== KYAT3 Cysteine-S-conjugate beta-lyase 2 in Oryctolagus cuniculus ==

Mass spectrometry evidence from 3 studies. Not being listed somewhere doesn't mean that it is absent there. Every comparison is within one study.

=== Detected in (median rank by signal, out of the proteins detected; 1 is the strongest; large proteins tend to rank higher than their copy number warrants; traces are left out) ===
- heart left ventricle; no. 400 of 4300 (1 study)
- liver (Oryctolagus cuniculus with Rabbit haemorrhagic disease virus); no. 260 of 1200 (1 study)
- liver; no. 350 of 970 (2 studies, 220 to 490)